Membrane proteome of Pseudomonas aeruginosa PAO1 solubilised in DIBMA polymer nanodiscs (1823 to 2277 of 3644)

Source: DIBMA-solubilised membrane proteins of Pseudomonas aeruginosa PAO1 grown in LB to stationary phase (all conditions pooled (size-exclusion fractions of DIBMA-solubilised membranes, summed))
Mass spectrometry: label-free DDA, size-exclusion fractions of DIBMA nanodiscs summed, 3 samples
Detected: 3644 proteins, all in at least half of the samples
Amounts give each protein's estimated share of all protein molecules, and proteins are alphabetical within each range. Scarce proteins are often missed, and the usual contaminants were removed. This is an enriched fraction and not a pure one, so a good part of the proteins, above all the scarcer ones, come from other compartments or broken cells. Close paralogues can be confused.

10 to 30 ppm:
acsA2 – Acetyl-coenzyme A synthetase 2
algH – UPF0301 protein AlgH
alr – Alanine racemase, biosynthetic
ambB – AMB antimetabolite synthetase AmbB
ampC – Beta-lactamase
amrZ – Transcription factor AmrZ
argF – Ornithine carbamoyltransferase, anabolic
argR – HTH-type transcriptional regulator ArgR
aroK – Shikimate kinase
aruH – Arginine--pyruvate transaminase AruH
bpt – Aspartate/glutamate leucyltransferase
braB – Branched-chain amino acid transport system 2 carrier protein
carS – Sensor protein kinase CarS
cheR2 – Chemotaxis protein methyltransferase 2
clpV1 – AAA+ ATPase ClpV1
cmaX – Divalent cation transporter CmaX
cmoA – Carboxy-S-adenosyl-L-methionine synthase
coaX – Type III pantothenate kinase
ctpH – Methyl-accepting chemotaxis protein CtpH
cysH – Adenosine 5'-phosphosulfate reductase
dauB – NAD(P)H-dependent anabolic L-arginine dehydrogenase DauB
dgt – Probable deoxyguanosinetriphosphate triphosphohydrolase
dnaE – DNA polymerase III subunit alpha
dsbB2 – Disulfide bond formation protein B 2
dsdA – Probable D-serine dehydratase
fliF – Flagellar M-ring protein
ftsL – Cell division protein FtsL
glpD – Glycerol-3-phosphate dehydrogenase
glpR – Glycerol-3-phosphate regulon repressor
hcnA – Hydrogen cyanide synthase subunit HcnA
hexR – HTH-type transcriptional regulator HexR
hutH – Histidine ammonia-lyase
hutI – Imidazolonepropionase
ispE – 4-diphosphocytidyl-2-C-methyl-D-erythritol kinase
kynA – Tryptophan 2,3-dioxygenase
lasA – Protease LasA
lasB – Elastase
lptD – LPS-assembly protein LptD
lpxH – UDP-2,3-diacylglucosamine hydrolase
metH – Methionine synthase
mliC – Membrane-bound lysozyme inhibitor of C-type lysozyme
mltF – Membrane-bound lytic murein transglycosylase F
mnmC – tRNA 5-methylaminomethyl-2-thiouridine biosynthesis bifunctional protein MnmC
moaE – Molybdopterin synthase catalytic subunit
mraY – Phospho-N-acetylmuramoyl-pentapeptide-transferase
murB – UDP-N-acetylenolpyruvoylglucosamine reductase
mutS – DNA mismatch repair protein MutS
nadK – NAD kinase
nirN – Dihydro-heme d1 dehydrogenase
nuoN – NADH-quinone oxidoreductase subunit N
oprD – Porin D
PA0015 – TPR repeat-containing protein PA0015
PA0041 – probable hemagglutinin
PA0045 – hypothetical protein
PA0068 – hypothetical protein
PA0075
PA0080
PA0105 – cytochrome c oxidase, subunit II
PA0115 – conserved hypothetical protein
PA0118 – hypothetical protein
PA0129 – Amino acid permease
PA0158 – Resistance-Nodulation-Cell Division (RND) triclosan efflux transporter, TriC
PA0270 – hypothetical protein
PA0281 – sulfate transport protein CysW
PA0282 – sulfate transport protein CysT
PA0283 – sulfate-binding protein precursor
PA0285 – putative phosphodiesterase
PA0308 – hypothetical protein
PA0319 – hypothetical protein
PA0356 – hypothetical protein
PA0370 – conserved hypothetical protein
PA0384 – hypothetical protein
PA0455 – RNA helicase DbpA
PA0463 – two-component response regulator CreB
PA0464 – two-component sensor CreC
PA0484 – conserved hypothetical protein
PA0486 – conserved hypothetical protein
PA0487 – probable molybdenum transport regulator
PA0508 – probable acyl-CoA dehydrogenase
PA0545 – hypothetical protein
PA0550 – conserved hypothetical protein
PA0565 – conserved hypothetical protein
PA0601 – two-component response regulator, AgtR
PA0606
PA0615 – hypothetical protein
PA0664 – hypothetical protein
PA0704 – probable amidase
PA0716.1 – Pf4 repressor C
PA0728.1 – PfiT antitoxin, PfiA
PA0729 – Pf4 inhibition toxin, PfiT
PA0743 – NAD-dependent L-serine dehydrogenase
PA0751 – conserved hypothetical protein
PA0788 – hypothetical protein
PA0789 – probable amino acid permease
PA0798 – phospholipid methyltransferase
PA0816 – probable transcriptional regulator
PA0832 – conserved hypothetical protein
PA0859 – hypothetical protein
PA0862 – hypothetical protein
PA0863 – probable oxidoreductase
PA0902 – hypothetical protein
PA0920 – alanyl-phosphatidylglycerol synthase
PA0935 – conserved hypothetical protein
PA0947 – conserved hypothetical protein
PA0981 – hypothetical protein
PA0984 – colicin immunity protein
PA0991 – Histidine phosphotransfer protein HptA
PA1015 – probable transcriptional regulator
PA1039 – UPF0225 protein PA1039
PA1040 – hypothetical protein
PA1044 – hypothetical protein
PA1047 – probable esterase
PA1059
PA1068 – probable heat shock protein (hsp90 family)
PA1077 – flagellar basal-body rod protein FlgB
PA1080 – flagellar hook protein FlgE
PA1090 – hypothetical protein
PA1103 – probable flagellar assembly protein
PA1112 – conserved hypothetical protein
PA1139 – hypothetical protein
PA1157 – probable two-component response regulator
PA1160 – hypothetical protein
PA1172 – cytochrome c-type protein NapC
PA1204 – NAD(P)H-dependent FMN reductase PA1204
PA1205 – Putative quercetin 2,3-dioxygenase PA1205
PA1218 – hypothetical protein
PA1307 – conserved hypothetical protein
PA1327 – probable protease
PA1343 – hypothetical protein
PA1349 – conserved hypothetical protein
PA1353 – hypothetical protein
PA1377 – conserved hypothetical protein
PA1408 – hypothetical protein
PA1438 – probable two-component sensor
PA1494 – mucoidy inhibitor gene A
PA1504 – probable transcriptional regulator
PA1513 – hypothetical protein
PA1517 – conserved hypothetical protein
PA1518 – 5-hydroxyisourate hydrolase
PA1521 – probable guanine deaminase
PA1526 – probable transcriptional regulator
PA1532 – DNA polymerase subunits gamma and tau
PA1607 – conserved hypothetical protein
PA1615 – probable lipase
PA1622 – probable hydrolase
PA1636 – two-component sensor KdpD
PA1639 – hypothetical protein
PA1640 – conserved hypothetical protein
PA1645 – hypothetical protein
PA1650 – probable transporter
PA1654 – probable aminotransferase
PA1676 – hypothetical protein
PA1753 – conserved hypothetical protein
PA1814
PA1816 – DNA polymerase III, epsilon chain
PA1819 – probable amino acid permease
PA1852 – hypothetical protein
PA1872 – hypothetical protein
PA1874 – hypothetical protein
PA1876 – probable ATP-binding/permease fusion ABC transporter
PA1880 – probable oxidoreductase
PA1881 – probable oxidoreductase
PA1887 – hypothetical protein
PA1890 – probable glutathione S-transferase
PA1913 – hypothetical protein
PA1930 – probable chemotaxis transducer
PA1944 – hypothetical protein
PA1947 – ribose transport protein RbsA
PA1994 – hypothetical protein
PA1995 – hypothetical protein
PA2033 – hypothetical protein
PA2040 – Glutamylpolyamine synthetase
PA2062 – probable pyridoxal-phosphate dependent enzyme
PA2066 – hypothetical protein
PA2068 – probable major facilitator superfamily (MFS) transporter
PA2072 – conserved hypothetical protein
PA2190 – conserved hypothetical protein
PA2198 – hypothetical protein
PA2242 – hypothetical protein
PA2303
PA2328 – hypothetical protein
PA2363
PA2364
PA2379 – probable oxidoreductase
PA2382 – L-lactate dehydrogenase
PA2388
PA2395
PA2396 – pyoverdine synthetase F
PA2397 – pyoverdine biosynthesis protein PvdE
PA2403
PA2407
PA2413 – L-2,4-diaminobutyrate:2-ketoglutarate 4-aminotransferase, PvdH
PA2464 – hypothetical protein
PA2481 – hypothetical protein
PA2482 – probable cytochrome c
PA2530 – hypothetical protein
PA2541 – probable CDP-alcohol phosphatidyltransferase
PA2551 – probable transcriptional regulator
PA2557 – probable AMP-binding enzyme
PA2609 – hypothetical protein
PA2625 – conserved hypothetical protein
PA2630 – conserved hypothetical protein
PA2633 – hypothetical protein
PA2658 – hypothetical protein
PA2662 – conserved hypothetical protein
PA2668 – hypothetical protein
PA2695 – conserved hypothetical protein
PA2698 – probable hydrolase
PA2720 – hypothetical protein
PA2721 – hypothetical protein
PA2753 – hypothetical protein
PA2756 – hypothetical protein
PA2793 – hypothetical protein
PA2800
PA2813 – probable glutathione S-transferase
PA2816 – hypothetical protein
PA2817 – hypothetical protein
PA2822 – conserved hypothetical protein
PA2843 – probable aldolase
PA2858 – conserved hypothetical protein
PA2868 – hypothetical protein
PA2875 – conserved hypothetical protein
PA2889 – citronellyl-CoA dehydrogenase, AtuD
PA2891 – geranyl-CoA carboxylase, alpha-subunit (biotin-containing)
PA2896
PA2993 – conserved hypothetical protein
PA3012 – hypothetical protein
PA3028 – molybdenum cofactor biosynthesis protein A2
PA3052 – hypothetical protein
PA3056 – hypothetical protein
PA3073 – hypothetical protein
PA3074 – hypothetical protein
PA3076 – hypothetical protein
PA3080 – hypothetical protein
PA3106 – Uncharacterized oxidoreductase PA3106
PA3111 – folylpolyglutamate synthetase
PA3127 – hypothetical protein
PA3153 – O-antigen translocase
PA3170 – conserved hypothetical protein
PA3188 – probable permease of ABC sugar transporter
PA3206
PA3254 – probable ATP-binding component of ABC transporter
PA3255 – hypothetical protein
PA3259 – hypothetical protein
PA3259.1 – Uncharacterized protein
PA3270 – hypothetical protein
PA3271 – probable two-component sensor
PA3285 – probable sigma-70 factor, ECF subfamily
PA3287 – Putative ankyrin repeat protein PA3287
PA3338 – hypothetical protein
PA3342 – hypothetical protein
PA3354 – hypothetical protein
PA3361 – fucose-binding lectin PA-IIL
PA3419 – UPF0162 protein PA3419
PA3426 – probable enoyl CoA-hydratase/isomerase
PA3427 – probable short-chain dehydrogenases
PA3470 – hypothetical protein
PA3483 – hypothetical protein
PA3562 – phosphotransferase system transporter enzyme I, FruI
PA3563 – fructose transport system repressor FruR
PA3574
PA3628 – putative esterase
PA3649 – Putative zinc metalloprotease PA3649
PA3669 – hypothetical protein
PA3678
PA3682 – hypothetical protein
PA3689 – probable transcriptional regulator
PA3702
PA3705 – hypothetical protein
PA3728 – hypothetical protein
PA3739 – probable sodium/hydrogen antiporter
PA3748 – conserved hypothetical protein
PA3760 – N-Acetyl-D-Glucosamine phosphotransferase system transporter
PA3787 – conserved hypothetical protein
PA3789 – hypothetical protein
PA3790 – Putative copper transport outer membrane porin OprC precursor
PA3794 – hypothetical protein
PA3798 – probable aminotransferase
PA3817 – probable methyltransferase
PA3825 – Cyclic-guanylate-specific phosphodiesterase
PA3826 – hypothetical protein
PA3835 – hypothetical protein
PA3847 – conserved hypothetical protein
PA3849 – Nucleoid-associated protein PA3849
PA3853 – probable transferase
PA3865 – putative periplasmic lysine-, arginine-, ornithine-binding protein
PA3874 – respiratory nitrate reductase beta chain
PA3882 – hypothetical protein
PA3895 – probable transcriptional regulator
PA3896 – probable 2-hydroxyacid dehydrogenase
PA3948 – Two-component response regulator RocA1
PA3950 – probable ATP-dependent RNA helicase
PA3956 – hypothetical protein
PA3958 – hypothetical protein
PA3985 – conserved hypothetical protein
PA4003 – penicillin-binding protein 2
PA4024 – ethanolamine-ammonia lyase, large subunit, EutB
PA4035 – hypothetical protein
PA4059 – hypothetical protein
PA4069 – hypothetical protein
PA4093 – hypothetical protein
PA4101
PA4127 – 2-oxo-hept-3-ene-1,7-dioate hydratase
PA4154 – conserved hypothetical protein
PA4162 – probable short-chain dehydrogenase
PA4204 – periplasmic gluconolactonase, PpgL
PA4316 – exodeoxyribonuclease I
PA4319 – conserved hypothetical protein
PA4320 – hypothetical protein
PA4321 – hypothetical protein
PA4349 – hypothetical protein
PA4357 – conserved hypothetical protein
PA4359 – conserved hypothetical protein
PA4371 – hypothetical protein
PA4373 – hypothetical protein
PA4381 – two-component response regulator ColR
PA4399 – conserved hypothetical protein
PA4401 – probable glutathione S-transferase
PA4486 – conserved hypothetical protein
PA4494
PA4535 – hypothetical protein
PA4607 – hypothetical protein
PA4616 – probable c4-dicarboxylate-binding protein
PA4631 – hypothetical protein
PA4643 – hypothetical protein
PA4651 – Pilin assembly chaperone CupE4
PA4663 – molybdopterin biosynthesis MoeB protein
PA4677 – hypothetical protein
PA4684 – hypothetical protein
PA4688 – iron (III)-transport system permease HitB
PA4689 – hypothetical protein
PA4704 – cAMP-binding protein A
PA4705
PA4709
PA4725 – two-component sensor CbrA
PA4766 – UPF0125 protein PA4766
PA4769 – probable transcriptional regulator
PA4790 – conserved hypothetical protein
PA4792 – conserved hypothetical protein
PA4795 – hypothetical protein
PA4810 – nitrate-inducible formate dehydrogenase, gamma subunit
PA4828 – conserved hypothetical protein
PA4840 – conserved hypothetical protein
PA4927 – conserved hypothetical protein
PA4931 – replicative DNA helicase
PA4933 – hypothetical protein
PA4949 – conserved hypothetical protein
PA4959
PA4965 – hypothetical protein
PA4971 – adenosine diphosphate sugar pyrophosphatase
PA5000 – alpha-1,3-rhamnosyltransferase WapR
PA5003 – Mig-14-like protein
PA5022 – conserved hypothetical protein
PA5058 – poly(3-hydroxyalkanoic acid) synthase 2
PA5062 – conserved hypothetical protein
PA5070 – transport protein TatC
PA5082
PA5083 – Rid2 subfamily protein
PA5120 – hypothetical protein
PA5124 – two-component sensor NtrB
PA5125 – two-component response regulator NtrC
PA5150 – probable short-chain dehydrogenase
PA5175 – 3,5-bisphosphate nucleotidase CysQ
PA5183.1
PA5186 – probable iron-containing alcohol dehydrogenase
PA5188 – probable 3-hydroxyacyl-CoA dehydrogenase
PA5189 – probable transcriptional regulator
PA5194 – hypothetical protein
PA5196 – hypothetical protein
PA5220 – hypothetical protein
PA5230 – probable permease of ABC transporter
PA5234 – probable oxidoreductase
PA5247 – UPF0178 protein PA5247
PA5248 – hypothetical protein
PA5251 – hypothetical protein
PA5252 – probable ATP-binding component of ABC transporter
PA5268 – magnesium/cobalt transport protein
PA5307 – hypothetical protein
PA5314 – hypothetical protein
PA5338 – guanosine-3,5-bis(diphosphate) 3-pyrophosphohydrolase
PA5345 – ATP-dependent DNA helicase RecG
PA5354 – glycolate oxidase subunit GlcE
PA5355 – glycolate oxidase subunit GlcD
PA5362 – conserved hypothetical protein
PA5367 – membrane protein component of ABC phosphate transporter
PA5368 – membrane protein component of ABC phosphate transporter
PA5377
PA5381 – hypothetical protein
PA5423 – hypothetical protein
PA5430 – hypothetical protein
PA5440 – probable peptidase
PA5443 – UvrD helicase
PA5450 – ABC subunit of A-band LPS efflux transporter
PA5451 – membrane subunit of A-band LPS efflux transporter
PA5455 – putative glycosyltransferase
PA5473 – conserved hypothetical protein
PA5479 – proton-glutamate symporter
PA5498
PA5499 – zinc uptake regulator, Zur
PA5508 – Glutamylpolyamine synthetase homologue
PA5510 – probable transporter
PA5518 – probable potassium efflux transporter
PA5520 – hypothetical protein
PA5523 – probable aminotransferase
PA5563 – chromosome partitioning protein Soj
pcm – Protein-L-isoaspartate O-methyltransferase
pdxB – Erythronate-4-phosphate dehydrogenase
pheC – Cyclohexadienyl dehydratase
phnA – Anthranilate synthase component 1, pyocyanine specific
phoR – Phosphate regulon sensor protein PhoR
phzA2 – Phenazine biosynthesis protein PhzA2
pilS – Sensor protein kinase PilS
pmrB – Sensor protein kinase PmrB
pncB2 – Nicotinate phosphoribosyltransferase 2
potD – Putrescine/cadaverine-binding protein
pprB – Two-component response regulator PprB
prmA – Ribosomal protein L11 methyltransferase
pth – Peptidyl-tRNA hydrolase
pxpA3 – 5-oxoprolinase subunit A 3
queA – S-adenosylmethionine:tRNA ribosyltransferase-isomerase
radA – DNA repair protein RadA
ratA – Ribosome association toxin RatA
rhlA – 3-(3-hydroxydecanoyloxy)decanoate synthase
rimO – Ribosomal protein uS12 methylthiotransferase RimO
rimP – Ribosome maturation factor RimP
rlmL – Ribosomal RNA large subunit methyltransferase K/L
rlmM – Ribosomal RNA large subunit methyltransferase M
rlmN – Dual-specificity RNA methyltransferase RlmN
rlpA – Endolytic peptidoglycan transglycosylase RlpA
rluC – Ribosomal large subunit pseudouridine synthase C
rnfG – Ion-translocating oxidoreductase complex subunit G
rsgA – Small ribosomal subunit biogenesis GTPase RsgA
rsmB – Ribosomal RNA small subunit methyltransferase B
rsmG – Ribosomal RNA small subunit methyltransferase G
selA – L-seryl-tRNA(Sec) selenium transferase
thiI – tRNA sulfurtransferase
thrB – Homoserine kinase
thrH – Phosphoserine phosphatase ThrH
trmD – tRNA (guanine-N(1)-)-methyltransferase
trpD – Anthranilate phosphoribosyltransferase
trpG – Anthranilate synthase component 2
truB – tRNA pseudouridine synthase B
tsi4 – Immune protein Tsi4
ttcA – tRNA-cytidine(32) 2-sulfurtransferase
tusC – Protein TusC homolog
ubiA – 4-hydroxybenzoate octaprenyltransferase
ubiC – Probable chorismate pyruvate-lyase
uppS – Ditrans,polycis-undecaprenyl-diphosphate synthase ((2E,6E)-farnesyl-diphosphate specific)
usg – USG-1 protein homolog
waaC – Lipopolysaccharide heptosyltransferase 1
waaP – Lipopolysaccharide core heptose(I) kinase WaaP
ybeY – Endoribonuclease YbeY
yciB – Inner membrane-spanning protein YciB
yfiR – Negative regulator YfiR
zwf – Glucose-6-phosphate 1-dehydrogenase